== Saccharomyces cerevisiae RPS2 Small ribosomal subunit protein uS5 ==

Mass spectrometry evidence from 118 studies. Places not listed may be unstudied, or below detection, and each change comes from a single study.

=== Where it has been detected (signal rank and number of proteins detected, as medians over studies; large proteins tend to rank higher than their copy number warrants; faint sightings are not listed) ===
  meiotic cells  rank 76 of 2600 (1 study)
  cultured cells  rank 82 of 2800 (96 studies, middle half 48 to 140)
  colonies  rank 250 of 2500 (1 study)
  yeast bread (Triticum aestivum with Saccharomyces cerevisiae)  rank 340 of 1400 (1 study)

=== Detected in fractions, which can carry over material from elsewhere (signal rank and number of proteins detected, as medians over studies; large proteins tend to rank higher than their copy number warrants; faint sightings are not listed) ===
  cultured cells, 78,000 g pellet  rank 5 of 2800 (1 study)
  cultured cells, 24,000 g pellet  rank 6 of 3400 (1 study)
  cultured cells, 12,000 g pellet  rank 11 of 3600 (1 study)
  cultured cells, 1,000 g pellet  rank 14 of 3900 (1 study)
  cultured cells, cytosol  rank 13 of 2600 (1 study)
  cultured cells, 6,000 g pellet  rank 22 of 4000 (1 study)
  cultured cells, 3,000 g pellet  rank 27 of 3900 (1 study)
  cultured cells, carbonate-washed membranes  rank 37 of 2900 (1 study)
  cultured cells, ribosomes  rank 37 of 1900 (1 study)
  cultured cells, insoluble fraction  rank 54 of 3000 (2 studies, 48 to 60)
  cultured cells, soluble fraction  rank 49 of 2200 (4 studies, 30 to 87)
  cultured cells, monosome fraction F1  rank 33 of 1000 (1 study)
  cultured cells, polysome fraction F2 (disomes)  rank 36 of 920 (1 study)
  cultured cells, polysome fraction F4  rank 36 of 810 (1 study)
  cultured cells, polysome fraction F3  rank 43 of 840 (1 study)
  cultured cells, size-exclusion fraction 5 (high molecular weight)  rank 42 of 610 (1 study)
  cultured cells, crude membranes  rank 100 of 3500 (1 study)
  cultured cells, size-exclusion fraction 6 (high molecular weight)  rank 43 of 580 (1 study)
  cultured cells, chromatin  rank 120 of 4300 (2 studies, 64 to 170)
  cultured cells, heavy polysome fraction F5  rank 49 of 680 (1 study)
  cultured cells, pellet fraction (high molecular weight complexes)  rank 62 of 830 (1 study)
  cultured cells, nucleus  rank 160 of 3400 (2 studies, 120 to 190)
  cultured cells, vacuoles  rank 210 of 1600 (4 studies, 190 to 270)
  cultured cells, mitochondria  rank 310 of 2900 (4 studies, 140 to 730)
  cultured cells, ER membranes, Rtn1 immunoisolation  rank 420 of 2300 (1 study)
  cultured cells, vacuolar membrane  rank 480 of 2600 (1 study)
  cultured cells, ER membranes, Elo3 immunoisolation  rank 470 of 2100 (1 study)

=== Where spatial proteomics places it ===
  ribosome  yeast cells

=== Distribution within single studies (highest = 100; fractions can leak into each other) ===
  fractions of cultured cells: carbonate-washed membranes 100, crude membranes 59, whole 33, ER membranes, Rtn1 immunoisolation 12
  fractions of cultured cells: 100 kDa filter retentate 100, 50 kDa filter retentate 2, 30 kDa filter retentate 2
  fractions of cultured cells: 78,000 g pellet 100, 24,000 g pellet 40, cytosol 38, 1,000 g pellet 24, down to 6,000 g pellet 14

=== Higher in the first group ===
  42 °C for 60 min vs 25 °C, wild type [Saccharomyces cerevisiae cells]: 1.5× (n=3)
  0.45 mM H2O2 (15 min) vs untreated, monosome fraction [sucrose gradient fractions of formaldehyde-crosslinked cytoplasmic extracts from Saccharomyces cerevisiae BY4741 cells]: 6.2× (n=4)
  10 mM 3-AT (15 min) vs untreated, monosome fraction [sucrose gradient fractions of formaldehyde-crosslinked cytoplasmic extracts from Saccharomyces cerevisiae BY4741 cells]: 6.8× (n=4)
  2 h recovery vs YPE growth, wild type [Saccharomyces cerevisiae cells]: 1.6× (n=3)

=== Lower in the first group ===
  tunicamycin (4 h) vs untreated [wild-type Saccharomyces cerevisiae cells grown in SCD medium]: 1.9× (n=4)
  tunicamycin (4 h) vs untreated, in rpn4 deletion cells [wild-type Saccharomyces cerevisiae cells grown in SCD medium]: 1.6× (n=4)
  42 °C for 30 min then recovery at 25 °C vs 25 °C [soluble fraction of Saccharomyces cerevisiae cultures]: 1.7× (n=3)
  nitrogen limitation (C/N 30) vs carbon limitation [Saccharomyces cerevisiae chemostat cultures at dilution rate 0.2 per hour]: 1.5× (n=2)
  nitrogen limitation (C/N 50) vs carbon limitation [Saccharomyces cerevisiae chemostat cultures at dilution rate 0.2 per hour]: 1.8× (n=2)
  Hsf1 depletion with Msn2/Msn4 deletion vs wild type, at 37 °C for 60 min [Saccharomyces cerevisiae cells]: 1.9× (n=3)
  41°C for 4 h vs 25°C, in wild-type [Saccharomyces cerevisiae BY4741 cells grown in YPD]: 1.5× (n=3)
  8 mM DTT (2 h) vs untreated [whole-cell homogenate of Saccharomyces cerevisiae (strain SSY122) cells grown in SCD medium]: 1.6× (n=3)
  ethanol vs glucose as carbon source, wild type [Saccharomyces cerevisiae cells]: 1.9× (n=4)

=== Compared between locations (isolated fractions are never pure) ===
  pellet vs supernatant fraction, unstressed [high-speed sedimentation fractions of cross-linked lysate of Saccharomyces cerevisiae cells expressing Myc-tagged Tpk3]: 1.5× lower (n=3)
  Elo3-isolated ER membranes vs whole cell lysate [Saccharomyces cerevisiae cells expressing Elo3 bait grown in SCD complete medium]: 1.5× higher (n=3)
  Rtn1-isolated ER membranes vs whole cell lysate [Saccharomyces cerevisiae cells expressing Rtn1 bait grown in SCD complete medium]: 2.2× higher (n=3)

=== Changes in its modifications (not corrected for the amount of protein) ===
  S176 phosphorylation (P25443): nitrogen starvation vs exponential growth, wild type [Saccharomyces cerevisiae wild-type cells grown in synthetic dextrose complete medium]: 1.5× higher (n=6)
  T30 phosphorylation (P25443): SPO11 (DNA breaks) vs spo11-Y135F catalytic mutant (no breaks) [meiotic prophase-arrested ndt80 pph3 deletion Saccharomyces cerevisiae diploid cells]: 56× higher (n=3)